TBC1D14, TBC1 domain family member 14 in Homo sapiens

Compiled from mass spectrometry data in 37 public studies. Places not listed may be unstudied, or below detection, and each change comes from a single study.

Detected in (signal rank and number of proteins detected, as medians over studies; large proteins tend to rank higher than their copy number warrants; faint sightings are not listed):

- jejunal enteroids	#1900 of 6700 (1 study)
- iPSC-derived retinal pigment epithelium	#3500 of 7600 (1 study)
- GP2d cells	#3500 of 6200 (1 study)
- MCF10A cells	#3500 of 5600 (1 study)
- Jurkat cells	#4300 of 8100 (2 studies, 3400 to 5200)
- iPSC-derived dopaminergic neurons	#4600 of 8800 (1 study)
- SEM cells	#4800 of 8100 (1 study)
- WM239A cells	#4600 of 7100 (1 study)
- K562 cells	#5000 of 8200 (2 studies, 4700 to 5200)
- A549 cells	#5000 of 7700 (2 studies, 4600 to 5400)

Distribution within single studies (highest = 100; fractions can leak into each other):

- CAL-51 cells 100, SUM149PT cells 99, BT-20 cells 95, HCC1419 cells 91, down to MCF7 cells 53
- SUM185PE cells 100, HCC1599 cells 96, HCC2157 cells 72, BT-549 cells 64, down to HCC1937 cells 49
- SK-MEL-1 cells 100, SH-4 cells 31, A375 cells 12, G-361 cells 8, down to RPMI-7951 cells 3
- TMD5 cells 100, Kasumi-10 cells 79, SEM cells 75, MHH-CALL-2 cells 73, down to 697 cells 17

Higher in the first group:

- 10-week cortical organoids differentiated from human induced pluripotent stem cells vs human induced pluripotent stem cells (UCLiOO017-A-1 line) | cortical organoids (IDMA medium) vs undifferentiated iPSCs | quantified only in IDMA organoid (n=3)
- human HEK293T cells | MLN4924 (2 µM, 24 h) vs DMSO | 2.5× (n=3)
- proliferative early-passage human IMR90 lung fibroblasts | DMAG-17 (3 days) vs untreated | 1.8× (n=3)
- H9 human embryonic stem cells differentiating into induced neurons by NGN2 induction | day 8 vs day 0 of neuronal differentiation | 1.3× (n=2)
- human iPSC-derived cells carrying doxycycline-inducible NGN2, cultured feeder-free | day 14 of neuronal induction vs undifferentiated iPSCs | quantified only in Day 14 neurons (n=3)
- human jejunal enteroids derived from adult stem cells | basal-out suspension culture vs Matrigel culture, both in differentiation medium for 6 days | 2.4× (n=4)
- human MCF10A cells | TGF-β1 (10 days) vs untreated | 1.6× (n=2)
- human SK-MEL-2 melanoma cells | CDS2 knockout vs control sgRNA | 1.8× (n=4)
- human U251 glioblastoma cells under continuous temozolomide treatment | temozolomide for 21 days vs untreated | 2.1× (n=5)

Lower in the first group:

- human A549 lung epithelial cells carrying an ISG15-promoter Renilla reporter (AIR cells) | IFN-beta deltaS13 10x vs mock | 1.7× (n=3)
- human HCT-116 colon cancer cells | CB039 (24 h) vs DMSO | 2.2× (n=4)
- human HCT-116 colon cancer cells | CB093 (24 h) vs DMSO | 1.6× (n=4)
- human Ff-I01 iPSCs differentiated into hepatocyte-like cells in 2D culture | day 7 of differentiation vs day 0 iPSCs | 1.6× (n=3)
- human jejunal enteroids derived from adult stem cells | apical-out suspension culture vs Matrigel culture, both in differentiation medium for 6 days | 2.1× (n=4)
- human NCI-H1944 lung adenocarcinoma cells | IFN-γ (48 h) vs no IFN-γ, both with negative control siRNA | 1.3× (n=3)
- human NCI-H1944 lung adenocarcinoma cells | IFN-γ (24 h) vs no IFN-γ, both with PTP4A1 siRNA | 1.3× (n=3)
- human induced pluripotent stem cell-derived retinal pigment epithelium monolayers | 48 h after enzymatic dissociation vs undissociated monolayer | 1.4× (n=3)
- human SEM B-cell acute lymphoblastic leukemia cells carrying an auxin-inducible degron on CTCF | CTCF degradation by IAA (24 h) vs untreated | 1.3× (n=3)
- human SEM B-cell acute lymphoblastic leukemia cells carrying an auxin-inducible degron on CTCF | CTCF degradation by IAA (48 h) vs untreated | 1.3× (n=3)
- human U937 promonocytic cells | DON vs untreated | 1.5× (n=3)
- human U937 promonocytic cells | DON plus prostratin vs untreated | 1.4× (n=3)
- tissue-engineered human veins | reconditioning with whole blood vs decellularized | 1.4× (n=15)

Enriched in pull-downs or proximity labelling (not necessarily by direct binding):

- PhastID proximity-labeling streptavidin pull-downs from human A549 cells | wild-type KRAS PhastID pull-down vs no-bait control | quantified only in KRAS WT bait (n=3)
- PhastID proximity-labeling streptavidin pull-downs from human A549 cells | KRAS G12C PhastID pull-down vs no-bait control | quantified only in KRAS G12C bait (n=3)
- PhastID proximity-labeling streptavidin pull-downs from human A549 cells | KRAS G12D PhastID pull-down vs no-bait control | quantified only in KRAS G12D bait (n=3)

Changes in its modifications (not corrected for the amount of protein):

- S142 phosphorylation (Q9P2M4): human BL-2 Burkitt lymphoma cells | 30 min anti-IgM stimulation vs unstimulated, both with DMSO solvent | 2.1× higher (n=2)
- S295 phosphorylation (Q9P2M4): human skin-derived mast cells cultured from skin | SCF (30 min) vs untreated | 2.1× higher (n=3)
- S295 phosphorylation (Q9P2M4): human skin-derived mast cells cultured from foreskin tissue | SCF (30 min) vs untreated | 2.1× higher (n=3)
- S688 phosphorylation (Q9P2M4): human NCI-H358 lung cancer cells | MRTX1257 (72 h) vs DMSO | 1.3× higher (n=4)
- S688 phosphorylation (Q9P2M4): human SW-480 colorectal adenocarcinoma cells | LB-100 (4 µM, 12 h) vs untreated | 1.5× lower (n=4)
- S91 phosphorylation (Q9P2M4): human BL-2 Burkitt lymphoma cells | 30 min anti-IgM stimulation vs unstimulated, both with DMSO solvent | 2.1× higher (n=2)
- S91 phosphorylation (Q9P2M4): human BT-474 cells | 10% serum (10 min) vs untreated | 1.5× higher (n=4)
- S91 phosphorylation (Q9P2M4): human DLD-1 cells | 10% serum (10 min) vs untreated | 1.7× higher (n=4)
- S91 phosphorylation (Q9P2M4): human HaCaT cells | 10% serum (10 min) vs untreated | 2.9× higher (n=4)
- S91 phosphorylation (Q9P2M4): human skin-derived mast cells cultured from skin | SCF (8 min) vs untreated | 5.5× higher (n=3)
- S91 phosphorylation (Q9P2M4): human skin-derived mast cells cultured from skin | SCF (30 min) vs untreated | 12× higher (n=3)
- S91 phosphorylation (Q9P2M4): human skin-derived mast cells cultured from foreskin tissue | SCF (8 min) vs untreated | 5.5× higher (n=3)
- S91 phosphorylation (Q9P2M4): human skin-derived mast cells cultured from foreskin tissue | SCF (30 min) vs untreated | 12× higher (n=3)
- S91 phosphorylation (Q9P2M4): human pluripotent stem cells differentiating into cerebral organoids | 4 days vs 0 min of differentiation | 1.6× higher (n=4)
- S91 phosphorylation (Q9P2M4): human pluripotent stem cells differentiating into cerebral organoids | 8 days vs 0 min of differentiation | 1.5× higher (n=4)